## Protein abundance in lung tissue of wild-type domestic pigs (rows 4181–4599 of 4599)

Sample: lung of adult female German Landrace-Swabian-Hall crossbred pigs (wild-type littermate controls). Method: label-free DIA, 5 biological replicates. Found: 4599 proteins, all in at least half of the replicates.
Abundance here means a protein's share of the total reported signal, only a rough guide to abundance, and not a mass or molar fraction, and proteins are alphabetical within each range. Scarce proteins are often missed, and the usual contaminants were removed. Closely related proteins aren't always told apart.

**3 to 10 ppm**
- AAAS – Aladin WD repeat nucleoporin
- AATF – Apoptosis antagonizing transcription factor
- ABCB6 – ABC-type heme transporter ABCB6
- ABCC4 – ATP-binding cassette sub-family C member 7
- ABCD1 – ATP binding cassette subfamily D member 1
- ACAD11 – Acyl-CoA dehydrogenase family member 11
- ACP3 – Acid phosphatase 3
- ACSL3 – Acyl-CoA synthetase long chain family member 3
- ADGRA2 – Adhesion G protein-coupled receptor A2
- ALKBH5 – Alkylated DNA repair protein alkB homolog 5
- ALS – Acid-labile subunit
- AMPD3 – AMP deaminase
- ANKRD22 – Ankyrin repeat domain 22
- ANKRD50 – Ankyrin repeat domain 50
- ANTXR1 – ANTXR cell adhesion molecule 1
- ARHGAP44 – Rho GTPase activating protein 44
- ARHGAP5 – Rho GTPase activating protein 5
- ARHGEF16 – Rho guanine nucleotide exchange factor 16
- ARID1B – AT-rich interaction domain 1B
- ATG2B – Autophagy related 2B
- ATP6AP1 – ATPase H+ transporting accessory protein 1
- ATP7A – P-type Cu(+) transporter
- ATPAF2 – ATP synthase mitochondrial F1 complex assembly factor 2
- AXL – Receptor protein-tyrosine kinase
- BAG4 – BAG cochaperone 4
- BCAR1 – BCAR1 scaffold protein, Cas family member
- BCS1L – BCS1-like protein
- BOD1L1 – Biorientation of chromosomes in cell division 1 like 1
- C2CD2 – C2 calcium dependent domain containing 2
- CAPN7 – Calpain-7
- CARD9 – CARD9
- CBR4 – Carbonyl reductase 4
- CFAP298-TCP10L – Uncharacterized protein
- CFAP300 – Cilia- and flagella-associated protein 300
- CHTOP – Chromatin target of PRMT1
- CIB1 – Calcium and integrin binding 1
- CILP2 – Cartilage intermediate layer protein 2
- CLPTM1L – CLPTM1 like
- CNNM3 – Cyclin and CBS domain divalent metal cation transport mediator 3
- CNTROB – Centrobin, centriole duplication and spindle assembly protein
- COG3 – Component of oligomeric Golgi complex 3
- CPNE8 – Copine-8
- CRP – C-reactive protein
- CRYBG3 – Crystallin beta-gamma domain containing 3
- CTIF – Cap binding complex dependent translation initiation factor
- CUX1 – Homeobox protein cut-like
- CYTH2 – Cytohesin 2
- DAP3 – Death associated protein 3
- DCAF1 – DDB1 and CUL4 associated factor 1
- DFFA – DNA fragmentation factor subunit alpha
- DHODH – Dihydroorotate dehydrogenase (quinone), mitochondrial
- DHX30 – RNA helicase
- DIP2C – Disco interacting protein 2 homolog C
- DNM1 – Dynamin GTPase
- DTNBP1 – Dystrobrevin binding protein 1
- DUS3L – tRNA-dihydrouridine(47) synthase
- EEF2K – Eukaryotic elongation factor 2 kinase
- EHMT1 – Uncharacterized protein
- ENDOG – Endonuclease
- EPHA2 – Receptor protein-tyrosine kinase
- EPHB4 – Receptor protein-tyrosine kinase
- EXOSC10 – Exosome component 10
- FAHD1 – Fumarylacetoacetate hydrolase domain containing 1
- FAM172A – Family with sequence similarity 172 member A
- FAM3D – ILEI domain-containing protein
- FARS2 – Phenylalanyl-tRNA synthetase
- FBXO30 – Uncharacterized protein
- FER – Tyrosine-protein kinase
- FHIP2A – Family with sequence similarity 160 member B1
- FIBP – Acidic fibroblast growth factor intracellular-binding protein isoform b
- FLI1 – Fli-1 proto-oncogene, ETS transcription factor
- FPGT – Fucose-1-phosphate guanylyltransferase
- FRYL – FRY like transcription coactivator
- FTO – Alpha-ketoglutarate-dependent dioxygenase FTO
- FUNDC1 – FUN14 domain containing 1
- GEMIN5 – Gem nuclear organelle associated protein 5
- GGCX – Gamma-glutamyl carboxylase
- GIMAP8 – GTPase, IMAP family member 8
- GMIP – GEM interacting protein
- GOLGA1 – Golgin A1
- GPM6A – Glycoprotein M6A
- GRK5 – G protein-coupled receptor kinase 5
- GRK6 – G protein-coupled receptor kinase
- GTF3C4 – General transcription factor 3C polypeptide 4
- HAT1 – Histone acetyltransferase type B catalytic subunit
- HBQ1 – Hemoglobin subunit theta-1
- HMGN1 – Uncharacterized protein
- HPF1 – Uncharacterized protein
- HS6ST1 – Heparan-sulfate 6-O-sulfotransferase
- HSPA1L – Heat shock 70 kDa protein 1-like
- IPO8 – Importin 8
- IRAG1 – Inositol 1,4,5-triphosphate receptor associated 1
- IRAK3 – Interleukin 1 receptor associated kinase 3
- IRF2BP1 – Interferon regulatory factor 2 binding protein 1
- IRF5 – Interferon regulatory factor 5
- ITPR3 – Inositol 1,4,5-trisphosphate receptor
- KMO – Kynurenine 3-monooxygenase
- LGALS8 – Galectin
- LIG3 – DNA ligase
- LOC110257712 – DUF4939 domain-containing protein
- LOC110261034 – Uncharacterized protein
- LTN1 – E3 ubiquitin-protein ligase listerin
- MDM1 – Nuclear protein MDM1
- MED1 – Mediator of RNA polymerase II transcription subunit 1
- MEPCE – RNA methyltransferase
- METTL9 – Uncharacterized protein
- MGAT1 – Alpha-1,3-mannosyl-glycoprotein 2-beta-N-acetylglucosaminyltransferase
- MICAL1 – F-actin monooxygenase
- MINDY3 – Ubiquitin carboxyl-terminal hydrolase MINDY
- MIPEP – Mitochondrial intermediate peptidase
- MLKL – Mixed lineage kinase domain like pseudokinase
- MLST8 – G protein beta subunit-like
- MME – Atriopeptidase
- MOB3A – MOB kinase activator 3A
- MRPL38 – 39S ribosomal protein L38, mitochondrial
- MRPL46 – 39S ribosomal protein L46, mitochondrial
- MTFR1L – Mitochondrial fission regulator 1 like
- MTMR1 – Phosphatidylinositol-3,5-bisphosphate 3-phosphatase
- MXRA8 – Matrix remodeling-associated protein 8
- MYOC – Myocilin
- NBEA – Neurobeachin
- NCOR1 – Nuclear receptor corepressor 1
- NHSL2 – NHS like 2
- NIFK – Nucleolar protein interacting with the FHA domain of MKI67
- NOTCH3 – Uncharacterized protein
- NRP2 – Neuropilin
- NT5DC2 – 5'-nucleotidase domain containing 2
- NUDT4 – Nudix hydrolase domain-containing protein
- NUFIP2 – Nuclear FMR1 interacting protein 2
- NVL – Nuclear VCP like
- OTUD4 – Ubiquitinyl hydrolase 1
- OTUD7B – Ubiquitinyl hydrolase 1
- PANK4 – 4'-phosphopantetheine phosphatase
- PAXX – PAXX non-homologous end joining factor
- PBRM1 – Polybromo 1
- PCIF1 – PDX1 C-terminal inhibiting factor 1
- PHEX – Phosphate-regulating neutral endopeptidase isoform 1
- PHF3 – PHD finger protein 3
- PHYHD1 – Uncharacterized protein
- PID1 – Phosphotyrosine interaction domain containing 1
- PIGT – Phosphatidylinositol glycan anchor biosynthesis class T
- PITPNM2 – Phosphatidylinositol transfer protein membrane associated 2
- PKP4 – Plakophilin 4
- PLCD3 – Phosphoinositide phospholipase C
- PLCL1 – Phosphoinositide phospholipase C
- PLXNC1 – Plexin C1
- POLD2 – DNA polymerase delta subunit 2
- PPP4R2 – Protein phosphatase 4 regulatory subunit 2
- PPP6R2 – Protein phosphatase 6 regulatory subunit 2
- PRKCI – Protein kinase C
- PRMT3 – Protein arginine methyltransferase 3
- PRPH – Peripherin
- PRRC2A – Proline rich coiled-coil 2A
- PTGES2 – Microsomal prostaglandin E synthase 2
- PTPRE – Protein tyrosine phosphatase receptor type E
- PTPRK – Protein-tyrosine-phosphatase
- PTPRS – Protein-tyrosine-phosphatase
- PUM2 – Pumilio RNA binding family member 2
- RAB38 – Ras-related protein Rab
- RAB44 – RAB44, member RAS oncogene family
- RADIL – Rap associating with DIL domain
- RASA4B – Uncharacterized protein
- RB1CC1 – RB1 inducible coiled-coil 1
- RBBP6 – E3 ubiquitin-protein ligase RBBP6 isoform 2
- RBM26 – RNA binding motif protein 26
- RBM5 – RNA binding motif protein 5
- RBM6 – RNA binding motif protein 6
- RBM7 – RNA-binding protein 7 isoform b
- RBPJ – Recombination signal binding protein for immunoglobulin kappa J region
- REPS2 – RALBP1 associated Eps domain containing 2
- RFC3 – Replication factor C subunit 3
- RFTN2 – Raftlin family member 2
- RGS12 – Regulator of G protein signaling 12
- RGS18 – Regulator of G-protein signaling 18
- RIN3 – Ras and Rab interactor 3
- RMND1 – Required for meiotic nuclear division 1 homolog
- RNF135 – E3 ubiquitin-protein ligase RNF135 isoform 1
- RNF170 – E3 ubiquitin-protein ligase RNF170
- RPAP3 – RNA polymerase II associated protein 3
- RPRD2 – Regulation of nuclear pre-mRNA domain containing 2
- RRP12 – Ribosomal RNA processing 12 homolog
- RSPH9 – Radial spoke head component 9
- RTF2 – Replication termination factor 2
- RTKN2 – Rhotekin 2
- RUSF1 – RUS family member 1
- SDF2 – Stromal cell derived factor 2
- SENP3 – Sentrin-specific protease 3
- SGCG – Gamma-sarcoglycan
- SGPP1 – Sphingosine-1-phosphate phosphatase 1
- SH2D1A – SH2 domain-containing protein 1A
- SHARPIN – SHANK associated RH domain interactor
- SIPA1L1 – Signal induced proliferation associated 1 like 1
- SMC4 – Structural maintenance of chromosomes protein
- SMG9 – Protein SMG9
- SNX7 – Sorting nexin 7
- SNX8 – Sorting nexin 8
- SPHK1 – Sphingosine kinase 1
- SPRYD7 – SPRY domain containing 7
- SRBD1 – S1 RNA binding domain 1
- SRPK1 – SRSF protein kinase 1
- ST6GAL1 – ST6 beta-galactoside alpha-2,6-sialyltransferase 1
- STAR – U6 snRNA-associated Sm-like protein LSm1
- STX18 – Syntaxin-18
- SYNJ1 – Phosphoinositide 5-phosphatase
- TAB1 – PPM-type phosphatase domain-containing protein
- TAMALIN – Trafficking regulator and scaffold protein tamalin
- TDRD3 – Tudor domain-containing protein 3
- TFIP11 – Tuftelin-interacting protein 11
- THAP11 – THAP domain containing 11
- THBS4 – Thrombospondin 4
- THOC7 – THO complex subunit 7 homolog
- TIGAR – TP53 induced glycolysis regulatory phosphatase
- TIMM21 – Mitochondrial import inner membrane translocase subunit Tim21
- TIMM8B – Mitochondrial import inner membrane translocase subunit
- TMA16 – Translation machinery-associated protein 16
- TMEM115 – Transmembrane protein 115
- TMEM41A – Uncharacterized protein
- TMEM87A – Transmembrane protein 87A
- TMTC3 – Dolichyl-phosphate-mannose--protein mannosyltransferase
- TMX2 – Thioredoxin domain-containing protein 14
- TPMT – Thiopurine S-methyltransferase
- TRAPPC11 – Trafficking protein particle complex 11
- TRIM2 – Tripartite motif containing 2
- TRIP11 – Thyroid hormone receptor interactor 11
- TRMT6 – tRNA (adenine(58)-N(1))-methyltransferase non-catalytic subunit TRM6
- TSC1 – Uncharacterized protein
- TSC2 – TSC complex subunit 2
- TSEN34 – tRNA-splicing endonuclease subunit Sen34
- TTC37 – Tetratricopeptide repeat protein 37 isoform X1
- TTC9C – Tetratricopeptide repeat domain 9C
- UBAP1 – Ubiquitin associated protein 1
- UCHL1 – Ubiquitin carboxyl-terminal hydrolase isozyme L1
- USP16 – Ubiquitin carboxyl-terminal hydrolase 16
- VMP1 – Vacuole membrane protein 1
- VPS41 – Vacuolar protein sorting-associated protein 41 homolog
- VWA8 – von Willebrand factor A domain containing 8
- XRCC1 – X-ray repair cross complementing 1
- YIF1B – Yip1 interacting factor homolog B, membrane trafficking protein
- YIPF5 – Yip1 domain family member 5
- ZC3H7B – Zinc finger CCCH domain-containing protein 7B
- ZMYND8 – Uncharacterized protein
- ZW10 – Zw10 kinetochore protein
- ZZEF1 – Zinc finger ZZ-type and EF-hand domain containing 1

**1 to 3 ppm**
- ABCA1 – ATP binding cassette subfamily A member 1
- ACD – ACD shelterin complex subunit and telomerase recruitment factor
- ACOT8 – Acyl-CoA thioesterase 8
- ACOX3 – Acyl-coenzyme A oxidase
- AGAP1 – Uncharacterized protein
- AKT3 – Non-specific serine/threonine protein kinase
- ALG1 – Uncharacterized protein
- ANKLE2 – Ankyrin repeat and LEM domain containing 2
- ANKRD40 – Ankyrin repeat domain 40
- ARHGAP9 – Rho GTPase activating protein 9
- ASCC1 – Activating signal cointegrator 1 complex subunit 1
- ASCC2 – Activating signal cointegrator 1 complex subunit 2
- ATF7IP – Activating transcription factor 7 interacting protein
- ATRX – ATP-dependent helicase ATRX
- C15H2orf76 – Chromosome 15 C2orf76 homolog
- CAMKK2 – Calcium/calmodulin dependent protein kinase kinase 2
- CCDC102A – Coiled-coil domain containing 102A
- CCDC115 – Coiled-coil domain containing 115
- CCDC186 – Coiled-coil domain containing 186
- CCDC85C – Coiled-coil domain containing 85C
- CCM2 – CCM2 scaffold protein
- CEP131 – Centrosomal protein 131
- CEP41 – Centrosomal protein 41
- CETN3 – Centrin 3
- CLP1 – Polyribonucleotide 5'-hydroxyl-kinase Clp1
- CNOT10 – CCR4-NOT transcription complex subunit 10
- COG2 – Component of oligomeric golgi complex 2
- COL7A1 – Uncharacterized protein
- CTSW – Cathepsin W
- DCAF5 – DDB1 and CUL4 associated factor 5
- DCP1A – mRNA-decapping enzyme 1A
- DDX18 – RNA helicase
- DECR2 – 2,4-dienoyl-CoA reductase 2
- DGKH – Diacylglycerol kinase
- DNAJA4 – Uncharacterized protein
- ECHDC3 – Enoyl-CoA hydratase domain containing 3
- EHBP1 – EH domain binding protein 1
- ELMO3 – Engulfment and cell motility 3
- ELMOD2 – ELMO domain containing 2
- EMC7 – ER membrane protein complex subunit 7
- EXOC3L4 – Exocyst complex component 3 like 4
- EXOC6 – Exocyst complex component
- EXOSC4 – Exosome complex component RRP41
- EXOSC5 – Exosome component 5
- FAIM – Fas apoptotic inhibitory molecule
- FCHSD1 – FCH and double SH3 domains 1
- FDXR – NADPH:adrenodoxin oxidoreductase, mitochondrial
- FOXO3 – Forkhead box O3
- GDAP2 – Ganglioside induced differentiation associated protein 2
- GLB1L – Galactosidase beta 1 like
- GLMN – Glomulin, FKBP associated protein
- GLT8D1 – Glycosyltransferase 8 domain containing 1
- GNE – Bifunctional UDP-N-acetylglucosamine 2-epimerase/N-acetylmannosamine kinase isoform 1
- GNPAT – Dihydroxyacetone phosphate acyltransferase
- GNPNAT1 – Glucosamine 6-phosphate N-acetyltransferase
- GOLGA4 – Golgin A4
- GOLT1B – Golgi transport 1B
- GPIHBP1 – Glycosylphosphatidylinositol anchored high density lipoprotein binding protein 1
- GRAP2 – GRB2 related adaptor protein 2
- GRK3 – G protein-coupled receptor kinase
- HACE1 – E3 ubiquitin-protein ligase HACE1 isoform b
- HDDC2 – 5'-deoxynucleotidase HDDC2
- HDHD5 – Haloacid dehalogenase like hydrolase domain containing 5
- HECA – Hdc homolog, cell cycle regulator
- HRH4 – Protein IMPACT
- IFT22 – Uncharacterized protein
- INTS1 – Integrator complex subunit 1
- INTS7 – Integrator complex subunit 7
- ITPRID2 – ITPR interacting domain containing 2
- JMJD6 – Jumonji domain containing 6, arginine demethylase and lysine hydroxylase
- KCMF1 – E3 ubiquitin-protein ligase KCMF1
- KDR – Receptor protein-tyrosine kinase
- KEL – Kell blood group glycoprotein
- LAT2 – Linker for activation of T-cells family member 2
- LMTK2 – Protein kinase domain-containing protein
- LRRK2 – Non-specific serine/threonine protein kinase
- MAP4K3 – Mitogen-activated protein kinase kinase kinase kinase 3
- MAPT – Microtubule-associated protein
- MB – Myoglobin
- MDP1 – Magnesium dependent phosphatase 1
- MFN1 – Mitochondrial mitofusin 1
- MRPL17 – 39S ribosomal protein L17, mitochondrial
- MRPL18 – 39S ribosomal protein L18, mitochondrial isoform 1
- MRPS27 – Uncharacterized protein
- MRPS34 – Mitochondrial ribosomal protein S34
- MRPS9 – 28S ribosomal protein S9, mitochondrial
- MRTFB – Myocardin related transcription factor B
- MTMR12 – Inactive phosphatidylinositol 3-phosphatase 12
- MZB1 – Marginal zone B-and B1-cell-specific protein
- NCBP3 – Nuclear cap-binding protein subunit 3
- NCOA2 – Nuclear receptor coactivator
- NCOR2 – Nuclear receptor corepressor 2
- NFIX – Nuclear factor 1
- NKX2-1 – NK2 homeobox 1
- NR2C2 – Nuclear receptor subfamily 2 group C member 2
- ODF3B – Ciliary microtubule associated protein 1B
- ODR4 – Protein odr-4 homolog
- ORC2 – Origin recognition complex subunit 2
- PALS2 – MAGUK p55 subfamily member 6 isoform X1
- PARP12 – Poly(ADP-ribose) polymerase family member 12
- PC – Pyruvate carboxylase
- PCID2 – PCI domain containing 2
- PGGHG – Protein-glucosylgalactosylhydroxylysine glucosidase
- PHACTR4 – Phosphatase and actin regulator 4
- PHC2 – Polyhomeotic homolog 2
- PIGO – GPI ethanolamine phosphate transferase 3
- PLCB4 – 1-phosphatidylinositol 4,5-bisphosphate phosphodiesterase
- POC5 – Centrosomal protein POC5
- PPM1L – Protein phosphatase, Mg2+/Mn2+ dependent 1L
- PPP1R10 – Serine/threonine-protein phosphatase 1 regulatory subunit 10
- PPP1R11 – E3 ubiquitin-protein ligase PPP1R11
- PPP1R13B – Protein phosphatase 1 regulatory subunit 13B
- PRPF38A – Pre-mRNA-splicing factor 38A
- PRR14 – Proline rich 14
- PSMG4 – Uncharacterized protein
- QSOX2 – Sulfhydryl oxidase
- RAB25 – RAB25, member RAS oncogene family
- RAB34 – Ras-related protein Rab-34
- RBM4B – RNA-binding protein 4B
- RNF40 – E3 ubiquitin protein ligase
- ROBO4 – Uncharacterized protein
- RPS6KB2 – Non-specific serine/threonine protein kinase
- RSF1 – Remodeling and spacing factor 1
- RXRA – Retinoid X receptor alpha
- SERHL2 – AB hydrolase-1 domain-containing protein
- SGTB – Small glutamine rich tetratricopeptide repeat containing beta
- SLTM – SAFB like transcription modulator
- SMAD3 – Mothers against decapentaplegic homolog 3
- SMPD4 – Sphingomyelin phosphodiesterase 4
- SMPDL3A – Acid sphingomyelinase-like phosphodiesterase
- SORL1 – Low-density lipoprotein receptor relative with 11 ligand-binding repeats
- SPAG6 – Sperm associated antigen 6
- SSH1 – Slingshot protein phosphatase 1
- STARD13 – StAR related lipid transfer domain containing 13
- STAT5A – Signal transducer and activator of transcription 5A
- STON2 – Stonin-2
- SUPV3L1 – ATP-dependent RNA helicase SUPV3L1, mitochondrial
- TAF4 – TATA-box binding protein associated factor 4
- TAF6 – TATA-box binding protein associated factor 6
- TGFB2 – Transforming growth factor beta-2 proprotein
- TMF1 – TATA element modulatory factor 1
- TMPPE – Transmembrane protein with metallophosphoesterase domain
- TRAF2 – TNF receptor-associated factor
- TRAF7 – TNF receptor associated factor 7
- TRPV2 – Transient receptor potential cation channel subfamily V member 2
- TSEN54 – tRNA splicing endonuclease subunit 54
- TYK2 – Non-specific protein-tyrosine kinase
- UBAC2 – Ubiquitin-associated domain-containing protein 2 isoform X1
- UBE2Q1 – Ubiquitin conjugating enzyme E2 Q1
- UNC13B – Uncharacterized protein
- USP25 – Ubiquitin specific peptidase 25
- VASN – Vasorin
- VIRMA – Vir like m6A methyltransferase associated
- VNN3 – Pantetheinase
- WASF3 – Wiskott-Aldrich syndrome protein family member
- WDR24 – GATOR complex protein WDR24
- ZC3H13 – Zinc finger CCCH-type containing 13
- ZMYND10 – Zinc finger MYND-type containing 10
- ZNF638 – Zinc finger protein 638

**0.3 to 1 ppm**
- ARFGEF3 – ARFGEF family member 3
- CALCOCO1 – Calcium binding and coiled-coil domain 1
- CLEC2B – C-type lectin domain family 2 member B
- DVL2 – Dishevelled segment polarity protein 2
- GTF3C5 – Uncharacterized protein
- ITPKB – Kinase
- MAP3K5 – Mitogen-activated protein kinase kinase kinase
- METTL13 – EEF1A lysine and N-terminal methyltransferase
- METTL26 – Methyltransferase like 26
- MPP2 – Membrane palmitoylated protein 2
- RAB30 – RAB30, member RAS oncogene family
- RRM1 – Ribonucleoside-diphosphate reductase
- SQLE – Squalene monooxygenase
- TBL3 – Transducin beta like 3
- TMEM102 – Transmembrane protein 102
- TYMS – Thymidylate synthase
- UGGT2 – UDP-glucose glycoprotein glucosyltransferase 2